**Schizosaccharomyces pombe tps1 Alpha,alpha-trehalose-phosphate synthase [UDP-forming]**

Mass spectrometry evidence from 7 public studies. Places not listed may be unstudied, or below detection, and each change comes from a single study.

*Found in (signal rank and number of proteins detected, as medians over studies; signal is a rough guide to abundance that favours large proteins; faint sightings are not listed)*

• cultured cells	no. 510 of 1800 (4 studies, 370 to 570)

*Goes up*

• fission yeast p41-nmt1:slp1 cells grown in EMM; thiamine (4 h, slp1 repression) vs 0 h: 1.7× (n=4)
• fission yeast p41-nmt1:slp1 cells grown in EMM; thiamine (5 h, slp1 repression) vs 0 h: 1.8× (n=4)
• fission yeast p41-nmt1:slp1 cells grown in EMM; thiamine (6 h, slp1 repression) vs 0 h: 2× (n=4)
• Schizosaccharomyces pombe whole-cell lysates; phosphate-free medium for 4 h vs before starvation: 1.8×
• Schizosaccharomyces pombe whole-cell lysates; phosphate-free medium for 8 h vs before starvation: 2.2×
• Schizosaccharomyces pombe whole-cell lysates; phosphate-free medium for 12 h vs before starvation: 2.4×
• Schizosaccharomyces pombe whole-cell lysates; phosphate-free medium for 24 h vs before starvation: 2.4×
• culture medium of Schizosaccharomyces pombe cells grown in defined synthetic medium for 12 h; phosphate starvation for 12 h vs phosphate-replete medium: 3× (n=3)

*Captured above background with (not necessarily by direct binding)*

• anti-GFP pull-downs from Schizosaccharomyces pombe cells; Epe1-GFP pull-down vs untagged control: 2.1× (n=3)